Probable pectate lyase 18 (At4g24780) in Arabidopsis thaliana

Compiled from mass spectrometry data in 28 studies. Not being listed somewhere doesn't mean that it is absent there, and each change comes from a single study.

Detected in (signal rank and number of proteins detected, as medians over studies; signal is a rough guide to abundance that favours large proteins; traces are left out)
* shoot — #1900 of 5200 (4 studies, 850 to 3800)
* whole plant — #2100 of 4600 (3 studies, 1700 to 5400)
* seedling — #2500 of 5800 (5 studies, 2100 to 4400)
* rosette — #2500 of 4600 (2 studies, 2400 to 2500)
* leaf — #2100 of 3200 (5 studies, 260 to 2500)
* root — #3000 of 6600 (5 studies, 2300 to 4900)
* seed — #4800 of 7800 (1 study)

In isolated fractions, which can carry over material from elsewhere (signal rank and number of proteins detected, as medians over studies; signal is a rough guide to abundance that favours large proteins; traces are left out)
* leaf nuclei, nuclear extract — #190 of 1600 (1 study)
* leaf, cell wall — #250 of 2300 (1 study)
* rosette, apoplast — #190 of 820 (1 study)
* inflorescence, nuclei-enriched extract — #580 of 3200 (1 study)

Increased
* 10 mM KNO3 vs 1 mM KNO3, in anac mutant [roots of 11-day-old Arabidopsis thaliana seedlings]: 1.6× (n=3)

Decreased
* 150 mM NaCl for 2 days vs untreated, in Col-0 [seedlings of Arabidopsis thaliana Col-0]: 1.9× (n=3)
* var1-1 mutant vs wild type, under cold stress at 12 °C [whole Arabidopsis thaliana plants]: quantified only in WT cold (n=3)
* nitrogen starvation vs control with nitrogen [Arabidopsis thaliana Col-0 plants]: quantified only in control (n=4)
* nitrogen starvation vs control with nitrogen, in atg5 knockout [Arabidopsis thaliana plants]: quantified only in atg5 control (n=4)
* nitrogen starvation vs control with nitrogen, in atg7 knockout [Arabidopsis thaliana plants]: quantified only in atg7 control (n=4)
* nitrogen starvation vs control with nitrogen, in atg8 nine-gene mutant [Arabidopsis thaliana plants]: quantified only in atg8 control (n=4)

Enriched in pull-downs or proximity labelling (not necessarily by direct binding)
* RPL18 pull-down vs Col-0 control [immunoprecipitates from total extracts of Arabidopsis thaliana seedlings]: quantified only in RPL18 IP (n=2)
* AtGRP7 RNA bait pull-down vs empty beads [AtGRP7 RNA-bait pull-downs from nuclear protein extract of Arabidopsis thaliana seedlings vs empty-bead pull-downs from nuclear protein extract of Arabidopsis thaliana seedlings]: 7.7× (n=4)